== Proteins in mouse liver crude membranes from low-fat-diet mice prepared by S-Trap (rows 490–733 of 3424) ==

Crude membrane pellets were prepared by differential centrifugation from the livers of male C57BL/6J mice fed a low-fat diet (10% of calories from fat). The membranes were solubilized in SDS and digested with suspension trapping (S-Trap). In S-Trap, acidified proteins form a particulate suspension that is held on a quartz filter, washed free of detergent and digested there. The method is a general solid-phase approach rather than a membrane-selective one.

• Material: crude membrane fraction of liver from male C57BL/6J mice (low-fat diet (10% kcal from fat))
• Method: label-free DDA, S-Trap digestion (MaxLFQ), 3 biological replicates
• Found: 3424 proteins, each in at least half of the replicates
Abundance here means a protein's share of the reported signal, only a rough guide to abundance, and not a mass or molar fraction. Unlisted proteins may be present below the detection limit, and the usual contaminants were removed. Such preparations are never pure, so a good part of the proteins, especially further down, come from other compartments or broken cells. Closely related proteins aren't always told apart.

rank	gene_name	protein_name	amount (%)	known_location
490	Rps21	Small ribosomal subunit protein eS21	0.035	cytoplasm and cytosol
491	Ndufa10	NADH dehydrogenase [ubiquinone] 1 alpha subcomplex subunit 10, mitochondrial	0.035	mitochondrion
492	Aspdh	Aspartate dehydrogenase domain-containing protein	0.035	
493	Rpl9	Large ribosomal subunit protein uL6	0.034	cytoplasm
494	Ssr4	Translocon-associated protein subunit delta	0.034	endoplasmic reticulum
495	Spr	Sepiapterin reductase	0.034	cytoplasm
496	Gstm2	Glutathione S-transferase Mu 2	0.034	cytoplasm
497	Ndufs3	NADH dehydrogenase [ubiquinone] iron-sulfur protein 3, mitochondrial	0.034	mitochondrion
498	Psmb2	Proteasome subunit beta type-2	0.034	cytoplasm and nucleus
499	Agmat	Guanidino acid hydrolase, mitochondrial	0.034	mitochondrion
500	Psma2	Proteasome subunit alpha type-2	0.034	cytoplasm and nucleus
501	Copb1	Coatomer subunit beta	0.034	cytoplasm and Golgi
502	Hsp90aa1	Heat shock protein HSP 90-alpha	0.034	nucleus and cytoplasm
503	Vdac3	Non-selective voltage-gated ion channel VDAC3	0.034	mitochondrion and membrane
504	Serpina1a	Alpha-1-antitrypsin 1-1	0.034	secreted
505	Slc25a15	Mitochondrial ornithine transporter 1	0.033	mitochondrion
506	Fn3krp	Ketosamine-3-kinase	0.033	
507	Mettl26	Methyltransferase-like 26	0.033	
508	Psmb6	Proteasome subunit beta type-6	0.033	cytoplasm and nucleus
509	Tufm	Elongation factor Tu, mitochondrial	0.033	mitochondrion
510	Ndufs7	NADH dehydrogenase [ubiquinone] iron-sulfur protein 7, mitochondrial	0.033	mitochondrion
511	Dhrs1	Dehydrogenase/reductase SDR family member 1	0.033	endoplasmic reticulum
512	Acad11	Acyl-CoA dehydrogenase family member 11	0.032	peroxisome and mitochondrion
513	Pon3	Serum paraoxonase/lactonase 3	0.032	secreted and extracellular space
514	Rpl36	Large ribosomal subunit protein eL36	0.032	cytoplasm and cytosol
515	Nat8f2	N-acetyltransferase family 8 member 2	0.032	membrane
516	Ndufa12	NADH dehydrogenase [ubiquinone] 1 alpha subcomplex subunit 12	0.032	mitochondrion
517	Nudt7	Peroxisomal coenzyme A diphosphatase NUDT7	0.032	peroxisome
518	Slc25a11	Mitochondrial 2-oxoglutarate/malate carrier protein	0.032	mitochondrion
519	Pccb	Propionyl-CoA carboxylase beta chain, mitochondrial	0.032	mitochondrion
520	Asgr1	Asialoglycoprotein receptor 1	0.032	membrane
521	Psma3	Proteasome subunit alpha type-3	0.032	cytoplasm and nucleus
522	Myl1	Myosin light chain 1/3, skeletal muscle isoform	0.032	
523	Psma4	Proteasome subunit alpha type-4	0.032	cytoplasm and nucleus
524	Ces1	Liver carboxylesterase 1	0.032	endoplasmic reticulum and cytoplasm
525	Cct4	T-complex protein 1 subunit delta	0.031	cytoplasm and melanosome
526	Ndufv2	NADH dehydrogenase [ubiquinone] flavoprotein 2, mitochondrial	0.031	mitochondrion
527	Rpl30	Large ribosomal subunit protein eL30	0.031	cytoplasm
528	Tmed10	Transmembrane emp24 domain-containing protein 10	0.031	endoplasmic reticulum and Golgi
529	Btk	Tyrosine-protein kinase BTK	0.031	cytoplasm and cell membrane
530	Rrbp1	Ribosome-binding protein 1	0.031	endoplasmic reticulum
531	Immt	MICOS complex subunit Mic60	0.031	mitochondrion
532	Myl11	Myosin regulatory light chain 11	0.031	
533	Fdx1	Adrenodoxin, mitochondrial	0.031	mitochondrion
534	Bphl	Serine hydrolase BPHL	0.031	mitochondrion
535	Lrrc59	Leucine-rich repeat-containing protein 59	0.03	microsome membrane and endoplasmic reticulum
536	Alad	Delta-aminolevulinic acid dehydratase	0.03	cytoplasm and cytosol
537	Acot1	Acyl-coenzyme A thioesterase 1	0.03	cytoplasm and cytosol
538	Sdhc	Succinate dehydrogenase cytochrome b560 subunit, mitochondrial	0.03	mitochondrion
539	Ech1	Delta(3,5)-Delta(2,4)-dienoyl-CoA isomerase, mitochondrial	0.03	mitochondrion and peroxisome
540	Agxt	Alanine--glyoxylate aminotransferase	0.03	peroxisome and mitochondrion
541	Sds	L-serine dehydratase/L-threonine deaminase	0.03	cytoplasm
542	Slco1b2	Solute carrier organic anion transporter family member 1B2	0.03	cell membrane
543	Cct3	T-complex protein 1 subunit gamma	0.03	cytoplasm
544	Ckm	Creatine kinase M-type	0.03	cytoplasm
545	Tecr	Very-long-chain enoyl-CoA reductase	0.03	endoplasmic reticulum
546	Cryz	Quinone oxidoreductase	0.03	cytoplasm
547	Sucla2	Succinate--CoA ligase [ADP-forming] subunit beta, mitochondrial	0.03	mitochondrion
548	Sult2a8	Sulfotransferase 2A8	0.03	cytoplasm and cytosol
549	Slc25a23	Mitochondrial adenyl nucleotide antiporter SLC25A23	0.029	mitochondrion
550	Psmd11	26S proteasome non-ATPase regulatory subunit 11	0.029	
551	Ran	GTP-binding nuclear protein Ran	0.029	nucleus and cytoplasm
552	Aqp1	Aquaporin-1	0.029	cell membrane
553	Abat	4-aminobutyrate aminotransferase, mitochondrial	0.029	mitochondrion
554	Txnl1	Thioredoxin-like protein 1	0.029	cytoplasm and nucleus
555	Acot13	Acyl-coenzyme A thioesterase 13	0.029	cytoplasm and cytosol
556	Cyp2c29	Cytochrome P450 2C29	0.029	endoplasmic reticulum and microsome membrane
557	Rdh16	Retinol dehydrogenase 16	0.029	endoplasmic reticulum and microsome membrane
558	Echdc2	Enoyl-CoA hydratase domain-containing protein 2, mitochondrial	0.029	mitochondrion
559	Ces2a	Pyrethroid hydrolase Ces2a	0.029	microsome
560	Psmb5	Proteasome subunit beta type-5	0.029	cytoplasm and nucleus
561	Gsta2	Glutathione S-transferase A2	0.029	
562	Hagh	Hydroxyacylglutathione hydrolase, mitochondrial	0.029	mitochondrion and cytoplasm
563	Atp2a3	Sarcoplasmic/endoplasmic reticulum calcium ATPase 3	0.029	endoplasmic reticulum and sarcoplasmic reticulum membrane
564	Rpl28	Large ribosomal subunit protein eL28	0.028	cytoplasm
565	Ndufv3	NADH dehydrogenase [ubiquinone] flavoprotein 3, mitochondrial	0.028	mitochondrion
566	Myh1	Myosin-1	0.028	cytoplasm and myofibril
567	Slc2a2	Solute carrier family 2, facilitated glucose transporter member 2	0.028	cell membrane
568	Psmc2	26S proteasome regulatory subunit 7	0.028	cytoplasm
569	Pa2g4	Proliferation-associated protein 2G4	0.028	cytoplasm and nucleus
570	B2m	Beta-2-microglobulin	0.028	secreted
571	Hint2	Adenosine 5'-monophosphoramidase HINT2	0.028	mitochondrion
572	Ces3b	Carboxylesterase 3B	0.028	endoplasmic reticulum
573	Pipox	Peroxisomal sarcosine oxidase	0.028	peroxisome
574	Galm	Galactose mutarotase	0.028	cytoplasm
575	Sec61a1	Protein transport protein Sec61 subunit alpha isoform 1	0.027	endoplasmic reticulum
576	Psmb7	Proteasome subunit beta type-7	0.027	cytoplasm and nucleus
577	Ndufb10	NADH dehydrogenase [ubiquinone] 1 beta subcomplex subunit 10	0.027	mitochondrion
578	Pabpc1	Polyadenylate-binding protein 1	0.027	cytoplasm and stress granule
579	Pnp	Purine nucleoside phosphorylase	0.027	cytoplasm
580	Sptan1	Spectrin alpha chain, non-erythrocytic 1	0.027	cytoplasm and cytoskeleton
581	Gpd2	Glycerol-3-phosphate dehydrogenase, mitochondrial	0.027	mitochondrion
582	Actn4	Alpha-actinin-4	0.027	nucleus and cytoplasm
583	Nqo2	Ribosyldihydronicotinamide dehydrogenase [quinone]	0.027	cytoplasm
584	Myh9	Myosin-9	0.027	cytoplasm and cytoskeleton
585	Sec14l4	SEC14-like protein 4	0.027	
586	Mb	Myoglobin	0.027	cytoplasm and sarcoplasm
587	Ndufb5	NADH dehydrogenase [ubiquinone] 1 beta subcomplex subunit 5, mitochondrial	0.027	mitochondrion
588	Acox2	Peroxisomal acyl-coenzyme A oxidase 2	0.026	peroxisome
589	Sdhd	Succinate dehydrogenase [ubiquinone] cytochrome b small subunit, mitochondrial	0.026	mitochondrion
590	Gdi2	Rab GDP dissociation inhibitor beta	0.026	cytoplasm and membrane
591	Vapa	Vesicle-associated membrane protein-associated protein A	0.026	endoplasmic reticulum and cell membrane
592	Cct2	T-complex protein 1 subunit beta	0.026	cytoplasm
593	Psmb3	Proteasome subunit beta type-3	0.026	cytoplasm and nucleus
594	Gpt	Alanine aminotransferase 1	0.026	cytoplasm
595	Hdlbp	Vigilin	0.026	cytoplasm and nucleus
596	Psmd2	26S proteasome non-ATPase regulatory subunit 2	0.026	
597	Dars1	Aspartate--tRNA ligase, cytoplasmic	0.026	cytoplasm
598	Eif3f	Eukaryotic translation initiation factor 3 subunit F	0.025	cytoplasm
599	Obscn	Obscurin	0.025	cytoplasm and myofibril
600	Prodh	Proline dehydrogenase 1, mitochondrial	0.025	mitochondrion
601	Rdx	Radixin	0.025	cell membrane and cytoplasm
602	Cct5	T-complex protein 1 subunit epsilon	0.025	cytoplasm and cytoskeleton
603	Mtarc1	Mitochondrial amidoxime-reducing component 1	0.025	mitochondrion and membrane
604	Agxt2	Alanine--glyoxylate aminotransferase 2, mitochondrial	0.025	mitochondrion
605	Lonp1	Lon protease homolog, mitochondrial	0.025	mitochondrion
606	Keg1	Glycine N-acyltransferase-like protein Keg1	0.025	cytoplasm and cytoskeleton
607	Amacr	Alpha-methylacyl-CoA racemase	0.025	peroxisome and mitochondrion
608	Pon1	Serum paraoxonase/arylesterase 1	0.025	secreted and extracellular space
609	Trmt6	tRNA (adenine(58)-N(1))-methyltransferase non-catalytic subunit TRM6	0.025	nucleus
610	Hacd3	Very-long-chain (3R)-3-hydroxyacyl-CoA dehydratase 3	0.025	endoplasmic reticulum
611	Eif2s1	Eukaryotic translation initiation factor 2 subunit 1	0.025	cytoplasm and stress granule
612	Lypla1	Acyl-protein thioesterase 1	0.025	cytoplasm and cell membrane
613	Sfxn1	Sideroflexin-1	0.025	mitochondrion
614	Dhdh	Trans-1,2-dihydrobenzene-1,2-diol dehydrogenase	0.024	
615	Naca	Nascent polypeptide-associated complex subunit alpha, muscle-specific form	0.024	cytoplasm and nucleus
616	Fabp5	Fatty acid-binding protein 5	0.024	cytoplasm and nucleus
617	Psme1	Proteasome activator complex subunit 1	0.024	
618	Ndufb6	NADH dehydrogenase [ubiquinone] 1 beta subcomplex subunit 6	0.024	mitochondrion
619	Ndufb3	NADH dehydrogenase [ubiquinone] 1 beta subcomplex subunit 3	0.024	mitochondrion
620	Suox	Sulfite oxidase, mitochondrial	0.024	mitochondrion
621	Hibch	3-hydroxyisobutyryl-CoA hydrolase, mitochondrial	0.024	mitochondrion
622	Prps1	Ribose-phosphate pyrophosphokinase 1	0.024	
623	Cyp8b1	7-alpha-hydroxycholest-4-en-3-one 12-alpha-hydroxylase	0.024	endoplasmic reticulum and microsome membrane
624	Ttpa	Alpha-tocopherol transfer protein	0.024	cytoplasm
625	Psmc1	26S proteasome regulatory subunit 4	0.024	cytoplasm and nucleus
626	Lgals9	Galectin-9	0.024	cytoplasm and nucleus
627	Pcbp1	Poly(rC)-binding protein 1	0.024	nucleus and cytoplasm
628	Baat	Bile acid-CoA:amino acid N-acyltransferase	0.024	cytoplasm and cytosol
629	Nit1	Deaminated glutathione amidase	0.024	mitochondrion and cytoplasm
630	Pnpo	Pyridoxine-5'-phosphate oxidase	0.024	
631	Tpt1	Translationally-controlled tumor protein	0.023	cytoplasm
632	Iqgap2	Ras GTPase-activating-like protein IQGAP2	0.023	
633	Retsat	All-trans-retinol 13,14-reductase	0.023	endoplasmic reticulum
634	Atp2a2	Sarcoplasmic/endoplasmic reticulum calcium ATPase 2	0.023	endoplasmic reticulum and sarcoplasmic reticulum membrane
635	Gm4952	Glycine N-acyltransferase-like protein	0.023	mitochondrion
636	Ndufa7	NADH dehydrogenase [ubiquinone] 1 alpha subcomplex subunit 7	0.023	mitochondrion
637	Ganab	Neutral alpha-glucosidase AB	0.023	endoplasmic reticulum and Golgi
638	Rpl32	Large ribosomal subunit protein eL32	0.023	cytoplasm
639	Npm1	Nucleophosmin	0.023	nucleus and nucleolus
640	Ptbp1	Polypyrimidine tract-binding protein 1	0.023	nucleus
641	Pdia5	Protein disulfide-isomerase A5	0.023	endoplasmic reticulum
642	Eci2	Enoyl-CoA delta isomerase 2	0.023	mitochondrion and peroxisome
643	Hnrnpab	Heterogeneous nuclear ribonucleoprotein A/B	0.022	nucleus and cytoplasm
644	Rps12	Small ribosomal subunit protein eS12	0.022	nucleus and nucleolus
645	Hnrnpl	Heterogeneous nuclear ribonucleoprotein L	0.022	nucleus and nucleoplasm
646	Pbld2	Phenazine biosynthesis-like domain-containing protein 2	0.022	
647	Anxa2	Annexin A2	0.022	secreted and extracellular space
648	Uba1	Ubiquitin-like modifier-activating enzyme 1	0.022	cytoplasm and mitochondrion
649	Psmd14	26S proteasome non-ATPase regulatory subunit 14	0.022	
650	Tpm3	Tropomyosin alpha-3 chain	0.022	cytoplasm and cytoskeleton
651	Psmd7	26S proteasome non-ATPase regulatory subunit 7	0.022	
652	Coq9	Ubiquinone biosynthesis protein COQ9, mitochondrial	0.022	mitochondrion
653	Ndufs8	NADH dehydrogenase [ubiquinone] iron-sulfur protein 8, mitochondrial	0.022	mitochondrion
654	Tcp1	T-complex protein 1 subunit alpha	0.022	cytoplasm and cytosol
655	Hyou1	Hypoxia up-regulated protein 1	0.022	endoplasmic reticulum
656	Nme1	Nucleoside diphosphate kinase A	0.022	cytoplasm and nucleus
657	Gstt2	Glutathione S-transferase theta-2	0.022	cytoplasm and cytosol
658	Cmbl	Carboxymethylenebutenolidase homolog	0.022	cytoplasm and cytosol
659	Ddah1	N(G),N(G)-dimethylarginine dimethylaminohydrolase 1	0.022	
660	Lamp1	Lysosome-associated membrane glycoprotein 1	0.022	lysosome and endosome membrane
661	Gk	Glycerol kinase	0.022	mitochondrion and nucleus
662	Ndufs6	NADH dehydrogenase [ubiquinone] iron-sulfur protein 6, mitochondrial	0.021	mitochondrion
663	Atp1b1	Sodium/potassium-transporting ATPase subunit beta-1	0.021	cell membrane and apical cell membrane
664	Acaca	Acetyl-CoA carboxylase 1	0.021	cytoplasm and cytosol
665	Crat	Carnitine O-acetyltransferase	0.021	endoplasmic reticulum and peroxisome
666	Hsd17b2	Estradiol 17-beta-dehydrogenase 2	0.021	endoplasmic reticulum
667	Erh	Enhancer of rudimentary homolog	0.021	nucleus
668	Abcb11	Bile salt export pump	0.021	apical cell membrane and recycling endosome membrane
669	Ndufb9	NADH dehydrogenase [ubiquinone] 1 beta subcomplex subunit 9	0.021	mitochondrion
670	Fgg	Fibrinogen gamma chain	0.021	secreted
671	Hsd3b3	3 beta-hydroxysteroid dehydrogenase/Delta 5-->4-isomerase type 3	0.021	endoplasmic reticulum and mitochondrion
672	Akr1d1	Aldo-keto reductase family 1 member D1	0.021	cytoplasm
673	Mtnd5	NADH-ubiquinone oxidoreductase chain 5	0.021	mitochondrion
674	Rps29	Small ribosomal subunit protein uS14	0.021	cytoplasm and cytosol
675	Btd	Biotinidase	0.02	secreted and extracellular space
676	Ndufa3	NADH dehydrogenase [ubiquinone] 1 alpha subcomplex subunit 3	0.02	mitochondrion
677	Stt3a	Dolichyl-diphosphooligosaccharide--protein glycosyltransferase subunit STT3A	0.02	endoplasmic reticulum
678	Iah1	Isoamyl acetate-hydrolyzing esterase 1 homolog	0.02	
679	Rmdn1	Regulator of microtubule dynamics protein 1	0.02	cytoplasm and cytoskeleton
680	Nit2	Omega-amidase NIT2	0.02	cytoplasm
681	Creg1	Protein CREG1	0.02	secreted
682	Ndufb1	NADH dehydrogenase [ubiquinone] 1 beta subcomplex subunit 1	0.02	mitochondrion
683	Coasy	Bifunctional coenzyme A synthase	0.02	cytoplasm and mitochondrion
684	Rps24	Small ribosomal subunit protein eS24	0.02	cytoplasm and nucleus
685	Ndufa5	NADH dehydrogenase [ubiquinone] 1 alpha subcomplex subunit 5	0.02	mitochondrion
686	Slc16a7	Monocarboxylate transporter 2	0.02	cell membrane and cytoplasm
687	Rab11b	Ras-related protein Rab-11B	0.02	recycling endosome membrane and cytoplasmic vesicle
688	Gclc	Glutamate--cysteine ligase catalytic subunit	0.02	
689	Arf4	ADP-ribosylation factor 4	0.02	Golgi and membrane
690	Kynu	Kynureninase	0.02	cytoplasm and cytosol
691	Cmpk1	UMP-CMP kinase	0.02	nucleus and cytoplasm
692	Psmd1	26S proteasome non-ATPase regulatory subunit 1	0.02	
693	Actr2	Actin-related protein 2	0.02	cytoplasm and cytoskeleton
694	Acad9	Complex I assembly factor ACAD9, mitochondrial	0.02	mitochondrion
695	Ca2	Carbonic anhydrase 2	0.02	cytoplasm and cell membrane
696	Mup3	Major urinary protein 3	0.02	secreted
697	Lactb2	Endoribonuclease LACTB2	0.02	mitochondrion
698	Kyat3	Kynurenine--oxoglutarate transaminase 3	0.02	
699	Ywhab	14-3-3 protein beta/alpha	0.019	cytoplasm and melanosome
700	Ube2l3	Ubiquitin-conjugating enzyme E2 L3	0.019	nucleus and cytoplasm
701	Myl6	Myosin light polypeptide 6	0.019	
702	Cct7	T-complex protein 1 subunit eta	0.019	cytoplasm
703	Fga	Fibrinogen alpha chain	0.019	secreted
704	Isoc2a	Isochorismatase domain-containing protein 2A	0.019	cytoplasm and nucleus
705	Vim	Vimentin	0.019	cytoplasm and cytoskeleton
706	Stip1	Stress-induced-phosphoprotein 1	0.019	cytoplasm and nucleus
707	Eppk1	Epiplakin	0.019	cytoplasm and cytoskeleton
708	Arpc4	Actin-related protein 2/3 complex subunit 4	0.019	cytoplasm and cytoskeleton
709	Ighm	Immunoglobulin heavy constant mu	0.019	secreted and cell membrane
710	Stx3	Syntaxin-3	0.019	membrane and photoreceptor inner segment
711	Elovl5	Very long chain fatty acid elongase 5	0.019	endoplasmic reticulum and cell projection
712	Phyh	Phytanoyl-CoA dioxygenase, peroxisomal	0.019	peroxisome
713	Gbf1	Golgi-specific brefeldin A-resistance guanine nucleotide exchange factor 1	0.019	Golgi and endoplasmic reticulum
714	Ndufs5	NADH dehydrogenase [ubiquinone] iron-sulfur protein 5	0.019	mitochondrion
715	Psmc5	26S proteasome regulatory subunit 8	0.019	cytoplasm and nucleus
716	Psmd3	26S proteasome non-ATPase regulatory subunit 3	0.019	
717	Echdc3	Enoyl-CoA hydratase domain-containing protein 3, mitochondrial	0.019	mitochondrion
718	Polr2b	DNA-directed RNA polymerase II subunit RPB2	0.019	nucleus
719	Gys2	Glycogen [starch] synthase, liver	0.019	
720	Vapb	Vesicle-associated membrane protein-associated protein B	0.019	endoplasmic reticulum
721	Psmd6	26S proteasome non-ATPase regulatory subunit 6	0.019	
722	Acta1	Actin, alpha skeletal muscle	0.019	cytoplasm and cytoskeleton
723	Psmd13	26S proteasome non-ATPase regulatory subunit 13	0.019	
724	Myof	Myoferlin	0.019	cell membrane and nucleus
725	Cstb	Cystatin-B	0.019	cytoplasm
726	Abcc2	ATP-binding cassette sub-family C member 2	0.018	apical cell membrane
727	Acad8	Isobutyryl-CoA dehydrogenase, mitochondrial	0.018	mitochondrion
728	Septin7	Septin-7	0.018	cytoplasm and chromosome
729	Mccc1	Methylcrotonoyl-CoA carboxylase subunit alpha, mitochondrial	0.018	mitochondrion
730	Cyp2c37	Cytochrome P450 2C37	0.018	endoplasmic reticulum and microsome membrane
731	Ttn	Titin	0.018	cytoplasm and nucleus
732	Ube2n	Ubiquitin-conjugating enzyme E2 N	0.018	nucleus and cytoplasm
733	Crot	Peroxisomal carnitine O-octanoyltransferase	0.018	peroxisome